== Proteome of synthetic outer membrane vesicles made from Pseudomonas aeruginosa PAO1 [1-215 of 431] ==

Synthetic bacterial vesicles were made as a less inflammatory alternative to naturally shed outer membrane vesicles. Pseudomonas aeruginosa PAO1 cells were treated with lysozyme and sonicated. The inner membrane was removed with the detergent Sarkosyl, and the outer membranes were opened at high pH. These were purified on an iodixanol density gradient and sonicated into vesicles, which were then analysed by label-free proteomics.

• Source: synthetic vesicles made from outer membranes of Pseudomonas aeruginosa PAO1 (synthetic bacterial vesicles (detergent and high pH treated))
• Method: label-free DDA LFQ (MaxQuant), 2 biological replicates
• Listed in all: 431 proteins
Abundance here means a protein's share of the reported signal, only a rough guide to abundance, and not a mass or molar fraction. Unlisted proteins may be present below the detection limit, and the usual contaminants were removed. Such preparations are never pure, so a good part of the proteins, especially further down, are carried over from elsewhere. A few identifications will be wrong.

1. oprF Outer membrane porin F	7.3%
2. oprD Porin D	7.3%
3. oprH PhoP/Q and low Mg2+ inducible outer membrane protein H1	7.2%
4. oprI Major outer membrane lipoprotein	6.5%
5. PA2760 Probable outer membrane protein	5.3%
6. oprE Anaerobically-induced outer membrane porin OprE	4.1%
7. rplT Large ribosomal subunit protein bL20	3.3%
8. opdT Tyrosine porin OpdT	3.1%
9. oprG Outer membrane protein OprG	2.9%
10. lptD LPS-assembly protein LptD	2.5%
11. PA1053 Glycine zipper 2TM domain-containing protein	2.3%
12. oprC Copper transport outer membrane porin OprC	2.3%
13. lptE LPS-assembly lipoprotein LptE	2.2%
14. fptA Fe(3+)-pyochelin receptor	1.9%
15. PA4675 Ferric aerobactin receptor	1.8%
16. PA0070 Glycine zipper domain-containing protein	1.6%
17. pcoB Copper resistance protein B	1.6%
18. pal Peptidoglycan-associated lipoprotein	1.5%
19. icmP Insulin-cleaving metalloproteinase outer membrane protein	1.5%
20. opr86 Outer membrane protein assembly factor BamA	1.2%
21. PA0833 OmpA-like domain-containing protein	1.2%
22. PA0158 Probable Resistance-Nodulation-Cell Division (RND) efflux transporter	1.2%
23. fecA Fe(III) dicitrate transport protein FecA	1.1%
24. opdC Histidine porin OpdC	0.94%
25. rplS Large ribosomal subunit protein bL19	0.84%
26. rpmC Large ribosomal subunit protein uL29	0.83%
27. PA3262 Peptidyl-prolyl cis-trans isomerase	0.83%
28. opdP Glycine-glutamate dipeptide porin OpdP	0.82%
29. estA Esterase EstA	0.75%
30. oprB Porin B	0.72%
31. PA4974 Probable outer membrane protein	0.7%
32. piuA Probable TonB-dependent siderophore receptor PiuA	0.68%
33. pagL Lipid A deacylase PagL	0.67%
34. mexA Multidrug resistance protein MexA	0.61%
35. fliC B-type flagellin	0.59%
36. rplR Large ribosomal subunit protein uL18	0.59%
37. rplU Large ribosomal subunit protein bL21	0.54%
38. PA2800 VacJ family lipoprotein	0.53%
39. gbt Glycine betaine transmethylase	0.52%
40. PA2463 POTRA domain-containing protein	0.51%
41. pilA Type IV major pilin protein PilA	0.45%
42. PA4489 Alpha-2-macroglobulin homolog	0.43%
43. rplO Large ribosomal subunit protein uL15	0.42%
44. rplN Large ribosomal subunit protein uL14	0.41%
45. rplV Large ribosomal subunit protein uL22	0.38%
46. rplF Large ribosomal subunit protein uL6	0.36%
47. bamB Outer membrane protein assembly factor BamB	0.35%
48. PA0165 Nucleoside-binding outer membrane protein	0.35%
49. pilQ Fimbrial assembly protein PilQ	0.34%
50. rplB Large ribosomal subunit protein uL2	0.32%
51. PA3691 DUF4398 domain-containing protein	0.31%
52. rpmD Large ribosomal subunit protein uL30	0.31%
53. PA3822 Sec translocon accessory complex subunit YajC	0.3%
54. rplE Large ribosomal subunit protein uL5	0.29%
55. rplW Large ribosomal subunit protein uL23	0.29%
56. atpF ATP synthase subunit b	0.29%
57. rplK Large ribosomal subunit protein uL11	0.29%
58. rplC Large ribosomal subunit protein uL3	0.29%
59. PA3268 Probable TonB-dependent receptor	0.28%
60. mexB Multidrug resistance protein MexB	0.28%
61. rplD Large ribosomal subunit protein uL4	0.28%
62. PA4390 Peptide chain release factor RF-3	0.28%
63. PA3819 Glycine zipper 2TM domain-containing protein	0.28%
64. bamD Outer membrane protein assembly factor BamD	0.27%
65. PA1324 Carboxypeptidase regulatory-like domain-containing protein	0.25%
66. rplP Large ribosomal subunit protein uL16	0.24%
67. pcoA Copper resistance protein A	0.24%
68. PA3038 Probable porin	0.23%
69. rplM Large ribosomal subunit protein uL13	0.23%
70. PA2462 Filamentous haemagglutinin FhaB/tRNA nuclease CdiA-like TPS domain-containing protein	0.23%
71. rpmA Large ribosomal subunit protein bL27	0.22%
72. PA3674 Lipoprotein	0.2%
73. PA4624 POTRA domain-containing protein	0.2%
74. PA2911 Probable TonB-dependent receptor	0.2%
75. PA3641 Probable amino acid permease	0.19%
76. PA1969 Peptidase inhibitor I78 family protein	0.17%
77. PA5178 Potassium binding protein Kbp	0.16%
78. PA0045 Curli production assembly/transport component CsgG	0.16%
79. lppL Lipopeptide	0.15%
80. PA1333 Lipoprotein	0.15%
81. lptF Lipotoxon F, LptF	0.14%
82. PA1365 Probable siderophore receptor	0.14%
83. PA1271 Probable tonB-dependent receptor	0.13%
84. rplX Large ribosomal subunit protein uL24	0.13%
85. PA1343 Sn-glycerol-3-phosphate transporter	0.13%
86. PA0080 Type VI secretion system lipoprotein TssJ	0.12%
87. rplQ Large ribosomal subunit protein bL17	0.12%
88. rplJ Large ribosomal subunit protein uL10	0.12%
89. PA4491 DUF2138 domain-containing protein	0.12%
90. rpmB Large ribosomal subunit protein bL28	0.11%
91. PA4639 Lipoprotein	0.1%
92. czcC Outer membrane protein CzcC	0.1%
93. PA2695 DUF1615 domain-containing protein	0.098%
94. PA0328 Autotransporter domain-containing protein	0.095%
95. bamE Outer membrane protein assembly factor BamE	0.094%
96. PA4689 Mce/MlaD domain-containing protein	0.091%
97. ampDh2 N-acetylmuramoyl-L-alanine amidase	0.088%
98. PA2543 Translocation and assembly module subunit TamA	0.085%
99. PA1011 Outer membrane protein assembly factor BamC	0.079%
100. PA2901 DUF4398 domain-containing protein	0.073%
101. PA4179 Probable porin	0.073%
102. PA4058 Lipoprotein	0.073%
103. osmE Osmotically inducible lipoprotein OsmE	0.071%
104. putP Sodium/proline symporter	0.068%
105. phuR Heme/hemoglobin uptake outer membrane receptor PhuR	0.067%
106. PA1288 Probable outer membrane protein	0.065%
107. PA4426 BON domain-containing protein	0.061%
108. PA0781 TonB-dependent receptor	0.06%
109. PA4423 Penicillin-binding protein activator	0.059%
110. rpsG Small ribosomal subunit protein uS7	0.056%
111. PA2453 Lipoprotein YgdI/YgdR-like SH3-like domain-containing protein	0.054%
112. PA5108 Outer membrane protein assembly factor BamE domain-containing protein	0.053%
113. PA4579 Uncharacterized protein	0.053%
114. fpvA Ferripyoverdine receptor	0.052%
115. rpmG Large ribosomal subunit protein bL33	0.051%
116. PA0040 POTRA domain-containing protein	0.048%
117. mliC Membrane-bound lysozyme inhibitor of C-type lysozyme	0.045%
118. rlpA Endolytic peptidoglycan transglycosylase RlpA	0.045%
119. PA0277 Peptidase M48 domain-containing protein	0.044%
120. rpsS Small ribosomal subunit protein uS19	0.044%
121. rpsL Small ribosomal subunit protein uS12	0.044%
122. pys2 Pyocin-S2	0.044%
123. tssC1 Type VI secretion system sheath protein TssC1	0.043%
124. PA2289 TonB-dependent receptor	0.041%
125. plpD Patatin-like protein, PlpD	0.04%
126. PA4326 Lipoprotein	0.04%
127. PA3021 Lysozyme inhibitor LprI-like N-terminal domain-containing protein	0.04%
128. PA4699 Uncharacterized protein	0.04%
129. yfiB Outer-membrane lipoprotein YfiB	0.04%
130. PA2900 Probable outer membrane protein	0.039%
131. PA0953 Probable thioredoxin	0.039%
132. PA0047 Lipoprotein	0.039%
133. phaF Polyhydroxyalkanoate synthesis protein PhaF	0.039%
134. rpmF Large ribosomal subunit protein bL32	0.037%
135. aceF Dihydrolipoyllysine-residue acetyltransferase component of pyruvate dehydrogenase complex	0.037%
136. PA4487 DUF2135 domain-containing protein	0.036%
137. PA3031 Lipoprotein YgdI/YgdR-like SH3-like domain-containing protein	0.036%
138. pirA Ferric enterobactin receptor PirA	0.034%
139. PA4963 ABC-type transport auxiliary lipoprotein component domain-containing protein	0.034%
140. PA0041 Probable hemagglutinin	0.033%
141. atpA ATP synthase subunit alpha	0.033%
142. rpsK Small ribosomal subunit protein uS11	0.032%
143. fimV Motility hub protein FimV	0.032%
144. PA3729 Flotillin family protein	0.032%
145. PA3716 WG repeat-containing protein	0.03%
146. PA3894 Probable outer membrane protein	0.03%
147. PA2528 Probable Resistance-Nodulation-Cell Division (RND) efflux membrane fusion protein	0.03%
148. mqo1 Probable malate:quinone oxidoreductase 1	0.03%
149. PA1613 TonB-dependent receptor	0.029%
150. PA0434 TonB-dependent receptor	0.029%
151. sdhD Succinate dehydrogenase hydrophobic membrane anchor subunit	0.027%
152. xcpQ Secretin XcpQ	0.027%
153. secD Protein translocase subunit SecD	0.027%
154. PA4372 Imelysin-like domain-containing protein	0.026%
155. gcd Glucose dehydrogenase	0.026%
156. fliF Flagellar M-ring protein	0.026%
157. PA4606 CstA N-terminal domain-containing protein	0.024%
158. PA4972 DUF3298 domain-containing protein	0.024%
159. nirF Protein NirF	0.024%
160. rpsN Small ribosomal subunit protein uS14	0.024%
161. rpsU Small ribosomal subunit protein bS21	0.024%
162. PA0126 Lipoprotein	0.023%
163. ccoO1 Cytochrome c oxidase, cbb3-type, CcoO subunit	0.022%
164. fiuA Metal-pseudopaline receptor CntO	0.022%
165. lptH Lipopolysaccharide export system protein LptH	0.022%
166. PA4156 Probable TonB-dependent receptor	0.022%
167. PA3526 Probable outer membrane protein	0.021%
168. algP Transcriptional regulatory protein AlgP	0.021%
169. PA5528 Tim44-like domain-containing protein	0.021%
170. PA0359 Multidrug transporter	0.021%
171. ccoN1 cytochrome-c oxidase	0.02%
172. PA5340 Lipoprotein	0.02%
173. PA0955 Lipoprotein	0.02%
174. secG Protein-export membrane protein SecG	0.02%
175. icp Inhibitor of cysteine peptidase	0.02%
176. PA5414 Uncharacterized protein	0.02%
177. PA1965 Lipoprotein	0.019%
178. PA4632 Peptidase M48 domain-containing protein	0.019%
179. glpF Glycerol uptake facilitator protein	0.019%
180. atpD ATP synthase subunit beta	0.018%
181. PA2955 DUF4823 domain-containing protein	0.018%
182. PA2252 Probable AGCS sodium/alanine/glycine symporter	0.018%
183. rpsO Small ribosomal subunit protein uS15	0.018%
184. rplA Large ribosomal subunit protein uL1	0.018%
185. rpsE Small ribosomal subunit protein uS5	0.017%
186. PA5114 DUF2339 domain-containing protein	0.017%
187. ccoN2 cytochrome-c oxidase	0.017%
188. PA5232 Multidrug resistance protein MdtA-like alpha-helical hairpin domain-containing protein	0.016%
189. PA4791 DUF4136 domain-containing protein	0.016%
190. opdO Pyroglutatmate porin OpdO	0.016%
191. PA5441 Outer membrane assembly lipoprotein YfiO	0.016%
192. pfeA Ferric enterobactin receptor	0.015%
193. PA3992 Lytic murein transglycosylase	0.015%
194. foxA Metal-pseudopaline receptor CntO	0.015%
195. tsi3 Immune protein Tsi3	0.015%
196. rplY Large ribosomal subunit protein bL25	0.015%
197. PA0151 Probable TonB-dependent receptor	0.015%
198. PA0537 LemA family protein	0.014%
199. PA4793 DUF4136 domain-containing protein	0.014%
200. tssB1 Type VI secretion system sheath protein TssB1	0.013%
201. rpsM Small ribosomal subunit protein uS13	0.013%
202. flgE Flagellar hook protein FlgE	0.013%
203. PA5502 Lipoprotein	0.013%
204. PA4667 TPR repeat-containing protein PA4667	0.013%
205. PA4317 Transmembrane protein	0.013%
206. PA5134 Probable carboxyl-terminal protease	0.013%
207. PA1041 Probable outer membrane protein	0.013%
208. rpsJ Small ribosomal subunit protein uS10	0.013%
209. PA3040 DUF883 domain-containing protein	0.012%
210. pepA Cytosol aminopeptidase	0.012%
211. PA3317 Outer membrane lipoprotein	0.012%
212. rplI Large ribosomal subunit protein bL9	0.012%
213. PA1064 Lipoprotein	0.011%
214. PA3239 VacJ family lipoprotein	0.011%
215. PA4371 Cytochrome c domain-containing protein	0.011%

The most abundant proteins are outer membrane porins and lipoproteins (OprF, OprD, OprH, OprI, OprE, OprG), together with the LPS-assembly proteins LptD and LptE, the BAM assembly machinery, and TonB-dependent receptors for siderophores and iron (FptA, FecA, PiuA). Some ribosomal proteins, such as bL20, still rank fairly high, showing that the preparation retains some cytoplasmic material. Flagellin and pilin are present at low levels.